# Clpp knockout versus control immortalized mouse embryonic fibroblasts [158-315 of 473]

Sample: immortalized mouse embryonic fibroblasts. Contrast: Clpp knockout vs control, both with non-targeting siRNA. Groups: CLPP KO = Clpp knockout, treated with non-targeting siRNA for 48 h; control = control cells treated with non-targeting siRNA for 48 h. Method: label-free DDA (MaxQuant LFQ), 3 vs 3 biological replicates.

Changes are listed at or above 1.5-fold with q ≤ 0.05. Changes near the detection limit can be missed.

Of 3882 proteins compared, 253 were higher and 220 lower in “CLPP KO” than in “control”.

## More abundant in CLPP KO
Cgnl1 (Cingulin-like protein 1) [Q6AW69]: 1.9x, 3/3 agree; Ass1 (Argininosuccinate synthase) [P16460]: 1.8x, 3/3 agree; Cavin2 (Caveolae-associated protein 2) [Q63918]: 1.8x, 3/3 agree; Hspbap1 (HSPB1-associated protein 1) [Q8BK58]: 1.8x, 3/3 agree; Trap1 (Heat shock protein 75 kDa, mitochondrial) [Q9CQN1]: 1.8x, 3/3 agree; H2-K1 (H-2 class I histocompatibility antigen, K-B alpha chain) [P01901]: 1.8x, 3/3 agree; Pdlim1 (PDZ and LIM domain protein 1) [O70400]: 1.8x, 3/3 agree; Hmga2 (High mobility group protein HMGI-C) [P52927]: 1.8x, 3/3 agree; H2-D1/H2-L (H-2 class I histocompatibility antigen, D-B alpha chain) [P01899]: 1.8x, 3/3 agree; Dnaja3 (DnaJ homolog subfamily A member 3, mitochondrial) [Q99M87]: 1.8x, 3/3 agree; Dctd (Deoxycytidylate deaminase) [Q8K2D6]: 1.8x, 3/3 agree; Gls (Glutaminase kidney isoform, mitochondrial) [D3Z7P3]: 1.8x, 3/3 agree; Mavs (Mitochondrial antiviral-signaling protein) [Q8VCF0]: 1.7x, 3/3 agree; Clcn5 (H(+)/Cl(-) exchange transporter 5) [Q9WVD4]: 1.7x, 3/3 agree; Hs1bp3 (HCLS1-binding protein 3) [Q3TC93]: 1.7x, 3/3 agree; Itga3 (Integrin alpha-3) [Q62470]: 1.7x, 3/3 agree; Tapbp (Tapasin) [Q9R233]: 1.7x, 3/3 agree; Gale (UDP-glucose 4-epimerase) [Q8R059]: 1.7x, 3/3 agree; Ndufv2 (NADH dehydrogenase [ubiquinone] flavoprotein 2, mitochondrial) [Q9D6J6]: 1.7x, 3/3 agree; Fpgs (Folylpolyglutamate synthase, mitochondrial) [P48760]: 1.7x, 3/3 agree; Lgals9 (Galectin-9) [O08573]: 1.7x, 3/3 agree; Clpx (ATP-dependent clpX-like chaperone, mitochondrial) [Q9JHS4]: 1.7x, 3/3 agree; Stat2 (Signal transducer and activator of transcription 2) [Q9WVL2]: 1.7x, 3/3 agree; Strbp (Spermatid perinuclear RNA-binding protein) [Q91WM1]: 1.7x, 3/3 agree; Ttk (Dual specificity protein kinase TTK) [P35761]: 1.6x, 3/3 agree.
Ttf2 (Transcription termination factor 2) [Q5NC05]: 1.6x, 3/3 agree; Srbd1 (S1 RNA-binding domain-containing protein 1) [Q497V5]: 1.6x, 3/3 agree; B2m (Beta-2-microglobulin) [P01887]: 1.6x, 3/3 agree; Gfm1 (Elongation factor G, mitochondrial) [Q8K0D5]: 1.6x, 3/3 agree; Acaa1a/Acaa1b (3-ketoacyl-CoA thiolase A, peroxisomal) [Q921H8]: 1.6x, 3/3 agree; Bag3 (BAG family molecular chaperone regulator 3) [Q9JLV1]: 1.6x, 3/3 agree; Acadl (Long-chain specific acyl-CoA dehydrogenase, mitochondrial) [P51174]: 1.6x, 3/3 agree; Bcar1 (Breast cancer anti-estrogen resistance protein 1) [Q61140]: 1.6x, 3/3 agree; Tor2a (Torsin-2A) [Q8R1J9]: 1.6x, 3/3 agree; Pmpcb (Mitochondrial-processing peptidase subunit beta) [Q9CXT8]: 1.6x, 3/3 agree; Gnpda1 (Glucosamine-6-phosphate deaminase 1) [O88958]: 1.6x, 3/3 agree; Nmi (N-myc-interactor) [O35309]: 1.6x, 3/3 agree; Mrpl41 (Large ribosomal subunit protein mL41) [Q9CQN7]: 1.6x, 3/3 agree; Chchd2 (Coiled-coil-helix-coiled-coil-helix domain-containing protein 2) [Q9D1L0]: 1.6x, 3/3 agree; Cdca3 (Cell division cycle-associated protein 3) [Q99M54]: 1.6x, 3/3 agree; Pmpca (Mitochondrial-processing peptidase subunit alpha) [Q9DC61]: 1.6x, 3/3 agree; Flnc (Filamin-C) [Q8VHX6]: 1.6x, 3/3 agree; Mrps22 (Small ribosomal subunit protein mS22) [Q9CXW2]: 1.6x, 3/3 agree.

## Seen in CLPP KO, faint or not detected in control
Aldh4a1 (Delta-1-pyrroline-5-carboxylate dehydrogenase, mitochondrial) [Q8CHT0]: 3/3 replicates; Nuf2 (Kinetochore protein Nuf2) [Q99P69]: 3/3 replicates; Cnn1 (Calponin-1) [Q08091]: 3/3 replicates; Ptp4a2 (Protein tyrosine phosphatase type IVA 2) [O70274]: 3/3 replicates; Ergic3 (Endoplasmic reticulum-Golgi intermediate compartment protein 3) [Q9CQE7]: 3/3 replicates; Krt19 (Keratin, type I cytoskeletal 19) [P19001]: 3/3 replicates; Nagk (N-acetyl-D-glucosamine kinase) [Q9QZ08]: 3/3 replicates; Taco1 (Translational activator of cytochrome c oxidase 1) [Q8K0Z7]: 3/3 replicates; Gins1 (DNA replication complex GINS protein PSF1) [Q9CZ15]: 3/3 replicates; Aplp2 (Amyloid beta precursor like protein 2) [Q06335]: 3/3 replicates; Znf830 (Zinc finger protein 830) [Q8R1N0]: 3/3 replicates; Mrpl16 (Large ribosomal subunit protein uL16m) [Q99N93]: 3/3 replicates; Rexo2 (Oligoribonuclease, mitochondrial) [Q9D8S4]: 3/3 replicates; Kin (DNA/RNA-binding protein KIN17) [Q8K339]: 3/3 replicates; Ensa (Alpha-endosulfine) [P60840]: 3/3 replicates; Prrx1/Prrx2 (Paired mesoderm homeobox protein 1) [P63013]: 3/3 replicates; Numb (Protein numb homolog) [Q9QZS3]: 3/3 replicates; Trmt10c (tRNA methyltransferase 10 homolog C) [Q3UFY8]: 3/3 replicates; Ggact (Gamma-glutamylaminecyclotransferase) [Q923B0]: 3/3 replicates; Hmgn3 (High mobility group nucleosome-binding domain-containing protein 3) [Q9DCB1]: 3/3 replicates; Slc12a7 (Solute carrier family 12 member 7) [Q9WVL3]: 3/3 replicates.
Kctd9 (BTB/POZ domain-containing protein KCTD9) [Q80UN1]: 3/3 replicates; Hm13 (Signal peptide peptidase) [Q9D8V0]: 3/3 replicates; Mrrf (Ribosome-recycling factor, mitochondrial) [Q9D6S7]: 3/3 replicates; Parp14 (Protein mono-ADP-ribosyltransferase PARP14) [Q2EMV9]: 3/3 replicates; Rsrc2 (Arginine/serine-rich coiled-coil protein 2) [A2RTL5]: 3/3 replicates; Rab31 (Ras-related protein Rab-31) [Q921E2]: 3/3 replicates; Peg10 (Retrotransposon-derived protein PEG10) [Q7TN75]: 3/3 replicates; Pop7 (Ribonuclease P protein subunit p20) [Q9DCH2]: 3/3 replicates; Zdhhc3 (Palmitoyltransferase ZDHHC3) [Q8R173]: 3/3 replicates; Tor1a (Torsin-1A) [Q9ER39]: 3/3 replicates; Ermp1 (Endoplasmic reticulum metallopeptidase 1) [Q3UVK0]: 3/3 replicates; Ncaph2 (Condensin-2 complex subunit H2) [Q8BSP2]: 3/3 replicates; Fntb (Protein farnesyltransferase subunit beta) [Q8K2I1]: 3/3 replicates; Polr1g (DNA-directed RNA polymerase I subunit RPA34) [Q76KJ5]: 3/3 replicates; Scfd2 (Sec1 family domain-containing protein 2) [Q8BTY8]: 3/3 replicates; Eef1akmt1 (EEF1A lysine methyltransferase 1) [Q9CY45]: 3/3 replicates; Capn6 (Calpain-6) [O35646]: 3/3 replicates; Lactb (Serine beta-lactamase-like protein LACTB, mitochondrial) [Q9EP89]: 3/3 replicates; Golga5 (Golgin subfamily A member 5) [Q9QYE6]: 3/3 replicates; Mtrr (Methionine synthase reductase) [Q8C1A3]: 3/3 replicates; Coq9 (Ubiquinone biosynthesis protein COQ9, mitochondrial) [Q8K1Z0]: 3/3 replicates.
Alg5 (Dolichyl-phosphate beta-glucosyltransferase) [Q9DB25]: 3/3 replicates.

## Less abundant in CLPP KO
Ctps2 (CTP synthase 2) [P70303]: 1.6x, 3/3 agree; Renbp (N-acylglucosamine 2-epimerase) [P82343]: 1.6x, 3/3 agree; Psmd10 (26S proteasome non-ATPase regulatory subunit 10) [Q9Z2X2]: 1.6x, 3/3 agree; Ppp1r11 (E3 ubiquitin-protein ligase PPP1R11) [Q8K1L5]: 1.6x, 3/3 agree; Crip2 (Cysteine-rich protein 2) [Q9DCT8]: 1.6x, 3/3 agree; Minpp1 (Multiple inositol polyphosphate phosphatase 1) [Q9Z2L6]: 1.6x, 3/3 agree; Ank2 (Ankyrin-2) [Q8C8R3]: 1.6x, 3/3 agree; Mmp14 (Matrix metalloproteinase-14) [P53690]: 1.6x, 3/3 agree; Trio (Triple functional domain protein) [Q0KL02]: 1.6x, 3/3 agree; Septin5 (Septin-5) [Q9Z2Q6]: 1.6x, 3/3 agree; Pex19 (Peroxisomal biogenesis factor 19) [Q8VCI5]: 1.6x, 3/3 agree; Anxa8 (Annexin A8) [O35640]: 1.6x, 3/3 agree.
Pdlim4 (PDZ and LIM domain protein 4) [P70271]: 1.6x, 3/3 agree; Lsm14b (Protein LSM14 homolog B) [Q8CGC4]: 1.6x, 3/3 agree; Mvp (Major vault protein) [Q9EQK5]: 1.6x, 3/3 agree; Fth1 (Ferritin heavy chain) [P09528]: 1.6x, 3/3 agree; Tuba1a/Tuba3a (Tubulin alpha-1A chain) [P68369]: 1.5x, 3/3 agree; Shcbp1 (SHC SH2 domain-binding protein 1) [Q9Z179]: 1.5x, 3/3 agree; Hspbp1 (Hsp70-binding protein 1) [Q99P31]: 1.5x, 3/3 agree; Fkbp5 (Peptidyl-prolyl cis-trans isomerase FKBP5) [Q64378]: 1.5x, 3/3 agree; Spats2 (Spermatogenesis-associated serine-rich protein 2) [Q8K1N4]: 1.5x, 3/3 agree; Cbr1 (Carbonyl reductase [NADPH] 1) [P48758]: 1.5x, 3/3 agree; Stk3 (Serine/threonine-protein kinase 3) [Q9JI10]: 1.5x, 3/3 agree; Ddx39b (Spliceosome RNA helicase Ddx39b) [Q9Z1N5]: 1.5x, 3/3 agree.
Setd7 (Histone-lysine N-methyltransferase SETD7) [Q8VHL1]: 1.5x, 3/3 agree; Rwdd1 (RWD domain-containing protein 1) [Q9CQK7]: 1.5x, 3/3 agree; Ric8a (Chaperone Ric-8A) [Q3TIR3]: 1.5x, 2/2 agree; Smpdl3b (Acid sphingomyelinase-like phosphodiesterase 3b) [P58242]: 1.5x, 3/3 agree; Impa2 (Inositol monophosphatase 2) [Q91UZ5]: 1.5x, 3/3 agree.

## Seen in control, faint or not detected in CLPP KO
Enpp5 (Ectonucleotide pyrophosphatase/phosphodiesterase family member 5) [Q9EQG7]: 3/3 replicates; Bad (Bcl2-associated agonist of cell death) [Q61337]: 3/3 replicates; Pak4 (Serine/threonine-protein kinase PAK 4) [Q8BTW9]: 3/3 replicates; Morc2a (ATPase MORC2A) [Q69ZX6]: 3/3 replicates; Mccc1 (Methylcrotonoyl-CoA carboxylase subunit alpha, mitochondrial) [Q99MR8]: 3/3 replicates; Rbp1 (Retinol-binding protein 1) [Q00915]: 3/3 replicates; Cactin (Splicing factor Cactin) [Q9CS00]: 3/3 replicates; Fgd3 (FYVE, RhoGEF and PH domain-containing protein 3) [O88842]: 3/3 replicates; Pycr1 (Pyrroline-5-carboxylate reductase 1, mitochondrial) [Q922W5]: 3/3 replicates; Sirt1 (NAD-dependent protein deacetylase sirtuin-1) [Q923E4]: 3/3 replicates; Tmem176b (Transmembrane protein 176B) [Q9R1Q6]: 3/3 replicates; Nme7 (Nucleoside diphosphate kinase homolog 7) [Q9QXL8]: 3/3 replicates; Tsr2 (Pre-rRNA-processing protein TSR2 homolog) [Q8C8T8]: 3/3 replicates; Ddx52 (Probable ATP-dependent RNA helicase DDX52) [Q8K301]: 3/3 replicates; Cenpv (Centromere protein V) [Q9CXS4]: 3/3 replicates; Otulin (Ubiquitin thioesterase otulin) [Q3UCV8]: 3/3 replicates.
Fosl1 (Fos-related antigen 1) [P48755]: 3/3 replicates; Vps37a (Vacuolar protein sorting-associated protein 37A) [Q8CHS8]: 3/3 replicates; Gcfc2 (Intron Large complex component GCFC2) [Q8BKT3]: 3/3 replicates; Crip1 (Cysteine-rich protein 1) [P63254]: 3/3 replicates; Tubgcp3 (Gamma-tubulin complex component 3) [P58854]: 3/3 replicates; Stx17 (Syntaxin-17) [Q9D0I4]: 3/3 replicates; Ppip5k2 (Inositol hexakisphosphate and diphosphoinositol-pentakisphosphate kinase 2) [Q6ZQB6]: 3/3 replicates; Plaur (Urokinase plasminogen activator surface receptor) [P35456]: 3/3 replicates; Ap1s1/Ap1s2 (AP-1 complex subunit sigma-1A) [P61967]: 3/3 replicates; Kctd10 (BTB/POZ domain-containing adapter for CUL3-mediated RhoA degradation protein 3) [Q922M3]: 3/3 replicates; Cdc34 (Ubiquitin-conjugating enzyme E2 R1) [Q8CFI2]: 3/3 replicates; Dcun1d5 (DCN1-like protein 5) [Q9CXV9]: 3/3 replicates; Ralgapb (Ral GTPase-activating protein subunit beta) [Q8BQZ4]: 3/3 replicates; Chkb (Choline/ethanolamine kinase) [O55229]: 3/3 replicates; Zmym2 (Zinc finger MYM-type protein 2) [Q9CU65]: 3/3 replicates; Rab12 (Ras-related protein Rab-12) [P35283]: 3/3 replicates.
Tead1 (Transcriptional enhancer factor TEF-1) [P30051]: 3/3 replicates; Atp7a (Copper-transporting ATPase 1) [Q64430]: 3/3 replicates; Dpm3 (Dolichol-phosphate mannosyltransferase subunit 3) [Q9D1Q4]: 3/3 replicates; Ptgis (Prostacyclin synthase) [O35074]: 3/3 replicates; Ep400 (E1A-binding protein p400) [Q8CHI8]: 3/3 replicates; Prune2 (Protein prune homolog 2) [Q52KR3]: 3/3 replicates; Mrpl53 (Large ribosomal subunit protein mL53) [Q9D1H8]: 3/3 replicates; Znf143/Znf76 (Zinc finger protein 143) [O70230]: 3/3 replicates; Sdf4 (45 kDa calcium-binding protein) [Q61112]: 3/3 replicates; Fbxw8 (F-box/WD repeat-containing protein 8) [Q8BIA4]: 3/3 replicates; Tmem120a (Transmembrane protein 120A) [Q8C1E7]: 3/3 replicates.